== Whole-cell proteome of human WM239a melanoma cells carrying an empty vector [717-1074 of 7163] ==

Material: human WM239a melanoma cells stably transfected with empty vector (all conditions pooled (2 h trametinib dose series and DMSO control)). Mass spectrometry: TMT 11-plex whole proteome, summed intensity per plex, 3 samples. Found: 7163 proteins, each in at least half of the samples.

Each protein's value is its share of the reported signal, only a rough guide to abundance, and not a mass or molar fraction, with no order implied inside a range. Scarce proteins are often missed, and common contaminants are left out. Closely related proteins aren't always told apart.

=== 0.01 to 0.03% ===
ABCE1 (ATP-binding cassette sub-family E member 1); ABCF1 (ATP-binding cassette sub-family F member 1); ABCF2 (ATP-binding cassette sub-family F member 2); ACADVL (Very long-chain specific acyl-CoA dehydrogenase, mitochondrial); ACP1 (Low molecular weight phosphotyrosine protein phosphatase); ADAR (Double-stranded RNA-specific adenosine deaminase); ADSL (Adenylosuccinate lyase); AGK (Acylglycerol kinase, mitochondrial); AGPS (Alkyldihydroxyacetonephosphate synthase, peroxisomal); AHCYL1 (S-adenosylhomocysteine hydrolase-like protein 1); AIMP2 (Aminoacyl tRNA synthase complex-interacting multifunctional protein 2); AK1 (Adenylate kinase isoenzyme 1); AKAP12 (A-kinase anchor protein 12); ALDH9A1 (4-trimethylaminobutyraldehyde dehydrogenase); ALYREF (THO complex subunit 4); AMPD2 (AMP deaminase 2); ANXA4 (Annexin A4); AP1B1 (AP-1 complex subunit beta-1); AP2A1 (AP-2 complex subunit alpha-1).
AP3B1 (AP-3 complex subunit beta-1); AP3D1 (AP-3 complex subunit delta-1); API5 (Apoptosis inhibitor 5); APLF (Aprataxin and PNK-like factor); APMAP (Adipocyte plasma membrane-associated protein); APRT (Adenine phosphoribosyltransferase); ASNS (Asparagine synthetase [glutamine-hydrolyzing]); ASPH (Aspartyl/asparaginyl beta-hydroxylase); ATOX1 (Copper transport protein ATOX1); ATP5F1C (ATP synthase F(1) complex subunit gamma, mitochondrial); ATP5PB (ATP synthase peripheral stalk subunit b, mitochondrial); ATP5PO (ATP synthase peripheral stalk subunit OSCP, mitochondrial); ATP6V0D1 (V-type proton ATPase subunit d 1); ATP6V1H (V-type proton ATPase subunit H); ATXN2L (Ataxin-2-like protein); BAG6 (Large proline-rich protein BAG6); BANF1 (Barrier-to-autointegration factor); BLVRB (Flavin reductase (NADPH)); BSG (Basigin).
BUB3 (Mitotic checkpoint protein BUB3); CAB39 (Calcium-binding protein 39); CACYBP (Calcyclin-binding protein); CAMK2D (Calcium/calmodulin-dependent protein kinase type II subunit delta); CAPNS1 (Calpain small subunit 1); CARS1 (Cysteine--tRNA ligase, cytoplasmic); CASP8 (Caspase-8); CAV1 (Caveolin-1); CBR3 (Carbonyl reductase [NADPH] 3); CCDC47 (PAT complex subunit CCDC47); CD59 (CD59 glycoprotein); CDC42 (Cell division control protein 42 homolog); CEP170 (Centrosomal protein of 170 kDa); CHCHD3 (MICOS complex subunit MIC19); CIAPIN1 (Anamorsin); CLCC1 (Chloride channel CLIC-like protein 1); CLUH (Clustered mitochondria protein homolog); CNN2 (Calponin-2); COPS2 (COP9 signalosome complex subunit 2).
COPS4 (COP9 signalosome complex subunit 4); COX5A (Cytochrome c oxidase subunit 5A, mitochondrial); CPNE3 (Copine-3); CPOX (Oxygen-dependent coproporphyrinogen-III oxidase, mitochondrial); CRTAP (Cartilage-associated protein); CSNK2A1/CSNK2A3 (Casein kinase II subunit alpha); CTNND1 (Catenin delta-1); CTPS1 (CTP synthase 1); CTSB (Cathepsin B); CUL1 (Cullin-1); CUL3 (Cullin-3); CYFIP1 (Cytoplasmic FMR1-interacting protein 1); CYRIB (CYFIP-related Rac1 interactor B); DBNL (Drebrin-like protein); DCPS (m7GpppX diphosphatase); DDT/DDTL (D-dopachrome decarboxylase); DDX18 (ATP-dependent RNA helicase DDX18); DDX6 (Probable ATP-dependent RNA helicase DDX6); DECR1 (2,4-dienoyl-CoA reductase [(3E)-enoyl-CoA-producing], mitochondrial).
DEK (Protein DEK); DHX30 (ATP-dependent RNA helicase DHX30); DLAT (Dihydrolipoyllysine-residue acetyltransferase component of pyruvate dehydrogenase complex, mitochondrial); DLST (Dihydrolipoyllysine-residue succinyltransferase component of 2-oxoglutarate dehydrogenase complex, mitochondrial); DNAJB1 (DnaJ homolog subfamily B member 1); DNAJB11 (DnaJ homolog subfamily B member 11); DNAJC10 (DnaJ homolog subfamily C member 10); DNAJC13 (DnaJ homolog subfamily C member 13); DNAJC3 (DnaJ homolog subfamily C member 3); DNAJC8 (DnaJ homolog subfamily C member 8); DNM2 (Dynamin-2); DNMT1 (DNA (cytosine-5)-methyltransferase 1); DRG1 (Developmentally-regulated GTP-binding protein 1); DST (Dystonin); DYNC1I2 (Cytoplasmic dynein 1 intermediate chain 2); DYNC1LI1 (Cytoplasmic dynein 1 light intermediate chain 1); ECH1 (Delta(3,5)-Delta(2,4)-dienoyl-CoA isomerase, mitochondrial); EIF1/EIF1B (Eukaryotic translation initiation factor 1); EIF1AX/EIF1AY (Eukaryotic translation initiation factor 1A, X-chromosomal).
EIF3D (Eukaryotic translation initiation factor 3 subunit D); EIF3F (Eukaryotic translation initiation factor 3 subunit F); EIF3J (Eukaryotic translation initiation factor 3 subunit J); EIF4A3 (Eukaryotic initiation factor 4A-III); EIF4E (Eukaryotic translation initiation factor 4E); EIF5 (Eukaryotic translation initiation factor 5); EIF6 (Eukaryotic translation initiation factor 6); ELOB (Elongin-B); ERLIN2 (Erlin-2); ERO1A (ERO1-like protein alpha); ESD (S-formylglutathione hydrolase); ESYT2 (Extended synaptotagmin-2); FAF2 (FAS-associated factor 2); FAH (Fumarylacetoacetase); FAM120A (Constitutive coactivator of PPAR-gamma-like protein 1); FBL (rRNA 2'-O-methyltransferase fibrillarin); FDPS (Farnesyl pyrophosphate synthase); FERMT3 (Fermitin family homolog 3); FKBP3 (Peptidyl-prolyl cis-trans isomerase FKBP3).
GAGE13/GAGE2D/GAGE2A/… (G antigen 13); GALE (UDP-glucose 4-epimerase); GBA1 (Lysosomal acid glucosylceramidase); GGH (Gamma-glutamyl hydrolase); GLOD4 (Glyoxalase domain-containing protein 4); GLRX3 (Glutaredoxin-3); GNPDA1 (Glucosamine-6-phosphate deaminase 1); GOLGA4 (Golgin subfamily A member 4); GPX1 (Glutathione peroxidase 1); GPX8 (Probable glutathione peroxidase 8); GRPEL1 (GrpE protein homolog 1, mitochondrial); GSS (Glutathione synthetase); GSTK1 (Glutathione S-transferase kappa 1); H2AZ2/H2AZ1 (Histone H2A.V); HDAC1 (Histone deacetylase 1); HDGF (Hepatoma-derived growth factor); HEXA (Beta-hexosaminidase subunit alpha); HINT1 (Adenosine 5'-monophosphoramidase HINT1); HMGN2 (Non-histone chromosomal protein HMG-17).
HNRNPAB (Heterogeneous nuclear ribonucleoprotein A/B); HNRNPDL (Heterogeneous nuclear ribonucleoprotein D-like); HNRNPF (Heterogeneous nuclear ribonucleoprotein F); HSD17B11 (Estradiol 17-beta-dehydrogenase 11); HSD17B12 (Very-long-chain 3-oxoacyl-CoA reductase); HUWE1 (E3 ubiquitin-protein ligase HUWE1); IDH3B (Isocitrate dehydrogenase [NAD] subunit beta, mitochondrial); IGF2BP2 (Insulin-like growth factor 2 mRNA-binding protein 2); IKBIP (Inhibitor of nuclear factor kappa-B kinase-interacting protein); IPO4 (Importin-4); ITGA4 (Integrin alpha-4); ITPA (Inosine triphosphate pyrophosphatase); KPNA2 (Importin subunit alpha-1); LAMB1 (Laminin subunit beta-1); LAMC1 (Laminin subunit gamma-1); LAMP2 (Lysosome-associated membrane glycoprotein 2); LARP1 (La-related protein 1); LGALS3BP (Galectin-3-binding protein); LIMA1 (LIM domain and actin-binding protein 1).
LMAN2 (Vesicular integral-membrane protein VIP36); LMO7 (LIM domain only protein 7); LRRFIP1 (Leucine-rich repeat flightless-interacting protein 1); LRSAM1 (E3 ubiquitin-protein ligase LRSAM1); LTA4H (Leukotriene A-4 hydrolase); MAN2C1 (Alpha-mannosidase 2C1); MAP2K2 (Dual specificity mitogen-activated protein kinase kinase 2); MCCC2 (Methylcrotonoyl-CoA carboxylase beta chain, mitochondrial); MCM2 (DNA replication licensing factor MCM2); MCM4 (DNA replication licensing factor MCM4); MCM5 (DNA replication licensing factor MCM5); MCM6 (DNA replication licensing factor MCM6); MCM7 (DNA replication licensing factor MCM7); ME1 (NADP-dependent malic enzyme); ME2 (NAD-dependent malic enzyme, mitochondrial); MESD (LRP chaperone MESD); MLEC (Malectin); MPZ (Myelin protein P0); MRTO4 (mRNA turnover protein 4 homolog).
MTA2 (Metastasis-associated protein MTA2); MTRF1 (Peptide chain release factor 1, mitochondrial); MYO10 (Unconventional myosin-X); MYO5A (Unconventional myosin-Va); MYOF (Myoferlin); NAA15 (N-alpha-acetyltransferase 15, NatA auxiliary subunit); NAPA (Alpha-soluble NSF attachment protein); NAT10 (RNA cytidine acetyltransferase); NCAPD2 (Condensin complex subunit 1); NCKAP1 (Nck-associated protein 1); NCLN (BOS complex subunit NCLN); NDUFS2 (NADH dehydrogenase [ubiquinone] iron-sulfur protein 2, mitochondrial); NIT2 (Omega-amidase NIT2); NMT1 (Glycylpeptide N-tetradecanoyltransferase 1); NOMO1 (BOS complex subunit NOMO1); NOP2 (28S rRNA (cytosine(4447)-C(5))-methyltransferase); NOP56 (Nucleolar protein 56); NOP58 (Nucleolar protein 58); NPC2 (NPC intracellular cholesterol transporter 2).
NRDC (Nardilysin); NRP2 (Neuropilin-2); NUCKS1 (Nuclear ubiquitous casein and cyclin-dependent kinase substrate 1); NUDT21 (Cleavage and polyadenylation specificity factor subunit 5); NUP155 (Nuclear pore complex protein Nup155); NUP205 (Nuclear pore complex protein Nup205); NUP98 (Nuclear pore complex protein Nup98-Nup96); NUTF2 (Nuclear transport factor 2); OTUB1 (Ubiquitin thioesterase OTUB1); OXSR1 (Serine/threonine-protein kinase OSR1); P3H1 (Prolyl 3-hydroxylase 1); P4HA1 (Prolyl 4-hydroxylase subunit alpha-1); PABPC4 (Polyadenylate-binding protein 4); PABPN1 (Polyadenylate-binding protein 2); PDAP1 (28 kDa heat- and acid-stable phosphoprotein); PDCD5 (Programmed cell death protein 5); PDHB (Pyruvate dehydrogenase E1 component subunit beta, mitochondrial); PDS5B (Sister chromatid cohesion protein PDS5 homolog B); PEPD (Xaa-Pro dipeptidase).
PES1 (Pescadillo homolog); PFDN1 (Prefoldin subunit 1); PFDN2 (Prefoldin subunit 2); PFDN6 (Prefoldin subunit 6); PFKP (ATP-dependent 6-phosphofructokinase, platelet type); PIR (Pirin); PITPNB (Phosphatidylinositol transfer protein beta isoform); PLCG1 (1-phosphatidylinositol 4,5-bisphosphate phosphodiesterase gamma-1); PMPCB (Mitochondrial-processing peptidase subunit beta); PNPT1 (Polyribonucleotide nucleotidyltransferase 1, mitochondrial); POR (NADPH--cytochrome P450 reductase); PPA1 (Inorganic pyrophosphatase); PPFIBP1 (Liprin-beta-1); PPM1G (Protein phosphatase 1G); PPP2R2A (Serine/threonine-protein phosphatase 2A 55 kDa regulatory subunit B alpha isoform); PPP5C (Serine/threonine-protein phosphatase 5); PPT1 (Palmitoyl-protein thioesterase 1); PRDX4 (Peroxiredoxin-4); PREP (Prolyl endopeptidase).
PRNP (Major prion protein); PRPF40A (Pre-mRNA-processing factor 40 homolog A); PRPS2 (Ribose-phosphate pyrophosphokinase 2); PRRC2C (Protein PRRC2C); PSAP (Prosaposin); PSMB6 (Proteasome subunit beta type-6); PSMD14 (26S proteasome non-ATPase regulatory subunit 14); PSMD4 (26S proteasome non-ATPase regulatory subunit 4); PSMD5 (26S proteasome non-ATPase regulatory subunit 5); PSMD7 (26S proteasome non-ATPase regulatory subunit 7); PSMD8 (26S proteasome non-ATPase regulatory subunit 8); PSME2 (Proteasome activator complex subunit 2); PSME3 (Proteasome activator complex subunit 3); PSPC1 (Paraspeckle component 1); PTGFRN (Prostaglandin F2 receptor negative regulator); PTPN1 (Tyrosine-protein phosphatase non-receptor type 1); PTPN11 (Tyrosine-protein phosphatase non-receptor type 11); PUF60 (Poly(U)-binding-splicing factor PUF60); QDPR (Dihydropteridine reductase).
RAB1B (Ras-related protein Rab-1B); RAB3GAP2 (Rab3 GTPase-activating protein non-catalytic subunit); RAC1/RAC2/RAC3 (Ras-related C3 botulinum toxin substrate 1); RAD23A (UV excision repair protein RAD23 homolog A); RAP1B (Ras-related protein Rap-1b); RBM14 (RNA-binding protein 14); RBM3 (RNA-binding protein 3); RHOG (Rho-related GTP-binding protein RhoG); RIN2 (Ras and Rab interactor 2); RNMT (mRNA cap guanine-N(7) methyltransferase); RPA1 (Replication protein A 70 kDa DNA-binding subunit); RPL26 (Large ribosomal subunit protein uL24); RPL29 (Large ribosomal subunit protein eL29); RPL35 (Large ribosomal subunit protein uL29); RPL37A (Large ribosomal subunit protein eL43); RPLP1 (Large ribosomal subunit protein P1); RPS15 (Small ribosomal subunit protein uS19); RPS27A (Ubiquitin-ribosomal protein eS31 fusion protein); RPS5 (Small ribosomal subunit protein uS7).
RRM1 (Ribonucleoside-diphosphate reductase large subunit); RSL1D1 (Ribosomal L1 domain-containing protein 1); SACM1L (Phosphatidylinositol-3-phosphatase SAC1); SAFB (Scaffold attachment factor B1); SAMM50 (Sorting and assembly machinery component 50 homolog); SCARF2 (Scavenger receptor class F member 2); SCP2 (Sterol carrier protein 2); SDHB (Succinate dehydrogenase [ubiquinone] iron-sulfur subunit, mitochondrial); SEC23A (Protein transport protein Sec23A); SEPTIN11 (Septin-11); SF3A3 (Splicing factor 3A subunit 3); SFXN1 (Sideroflexin-1); SGTA (Small glutamine-rich tetratricopeptide repeat-containing protein alpha); SH3KBP1 (SH3 domain-containing kinase-binding protein 1); SKP1 (S-phase kinase-associated protein 1); SLC25A12 (Electrogenic aspartate/glutamate antiporter SLC25A12, mitochondrial); SLIRP (SRA stem-loop-interacting RNA-binding protein, mitochondrial); SMARCA5 (SWI/SNF-related matrix-associated actin-dependent regulator of chromatin subfamily A member 5); SMCHD1 (Structural maintenance of chromosomes flexible hinge domain-containing protein 1).
SNCA (Alpha-synuclein); SNRPA (U1 small nuclear ribonucleoprotein A); SNRPA1 (U2 small nuclear ribonucleoprotein A'); SNRPG/SNRPGP15 (Small nuclear ribonucleoprotein G); SNX1 (Sorting nexin-1); SNX5 (Sorting nexin-5); SNX6 (Sorting nexin-6); SOD2 (Superoxide dismutase [Mn], mitochondrial); SORD (Sorbitol dehydrogenase); SP100 (Nuclear autoantigen Sp-100); SPART (Spartin); SRP54 (Signal recognition particle subunit SRP54); SRPRA (Signal recognition particle receptor subunit alpha); SSBP1 (Single-stranded DNA-binding protein, mitochondrial); SSR4 (Translocon-associated protein subunit delta); SSRP1 (FACT complex subunit SSRP1); STAT3 (Signal transducer and activator of transcription 3); STT3B (Dolichyl-diphosphooligosaccharide--protein glycosyltransferase subunit STT3B); STXBP1 (Syntaxin-binding protein 1).
SUB1 (Activated RNA polymerase II transcriptional coactivator p15); SUCLA2 (Succinate--CoA ligase [ADP-forming] subunit beta, mitochondrial); SUCLG1 (Succinate--CoA ligase [ADP/GDP-forming] subunit alpha, mitochondrial); SUGT1 (Protein SGT1 homolog); SUMO2 (Small ubiquitin-related modifier 2); SWAP70 (Switch-associated protein 70); TBK1 (Serine/threonine-protein kinase TBK1); TCERG1 (Transcription elongation regulator 1); TECR (Very-long-chain enoyl-CoA reductase); THOP1 (Thimet oligopeptidase); THRAP3 (Thyroid hormone receptor-associated protein 3); TIMM44 (Mitochondrial import inner membrane translocase subunit TIM44); TIMM50 (Mitochondrial import inner membrane translocase subunit TIM50); TIMP3 (Metalloproteinase inhibitor 3); TLN2 (Talin-2); TMED2 (Transmembrane emp24 domain-containing protein 2); TMED9 (Transmembrane emp24 domain-containing protein 9); TMEM109 (Voltage-gated monoatomic cation channel TMEM109); TMPO (Lamina-associated polypeptide 2, isoform alpha).
TMX1 (Thioredoxin-related transmembrane protein 1); TOMM40 (Mitochondrial import receptor subunit TOM40 homolog); TOMM70 (Mitochondrial import receptor subunit TOM70); TOP2B (DNA topoisomerase 2-beta); TOR1AIP1 (Torsin-1A-interacting protein 1); TPD52L2 (Tumor protein D54); TRIM9 (E3 ubiquitin-protein ligase TRIM9); TRIP12 (E3 ubiquitin-protein ligase TRIP12); TSN (Translin); TUBA8 (Tubulin alpha-8 chain); TUBB3 (Tubulin beta-3 chain); TXLNA (Alpha-taxilin); TXNDC12 (Thioredoxin domain-containing protein 12); TXNL1 (Thioredoxin-like protein 1); TYMS (Thymidylate synthase); UBAP2L (Ubiquitin-associated protein 2-like); UBE2D3 (Ubiquitin-conjugating enzyme E2 D3); UBR4 (E3 ubiquitin-protein ligase UBR4); UFL1 (E3 UFM1-protein ligase 1).
UMPS (Uridine 5'-monophosphate synthase); UNC45A (Protein unc-45 homolog A); UQCRB (Cytochrome b-c1 complex subunit 7); UQCRFS1/UQCRFS1P1 (Cytochrome b-c1 complex subunit Rieske, mitochondrial); UTRN (Utrophin); VAPA (Vesicle-associated membrane protein-associated protein A); VAPB (Vesicle-associated membrane protein-associated protein B/C); VASP (Vasodilator-stimulated phosphoprotein); VBP1 (Prefoldin subunit 3); VPS35 (Vacuolar protein sorting-associated protein 35); VPS4B (Vacuolar protein sorting-associated protein 4B); WIPI1 (WD repeat domain phosphoinositide-interacting protein 1); XRN2 (5'-3' exoribonuclease 2); YLPM1 (YLP motif-containing protein 1); ZC3H15 (Zinc finger CCCH domain-containing protein 15); ZYX (Zyxin).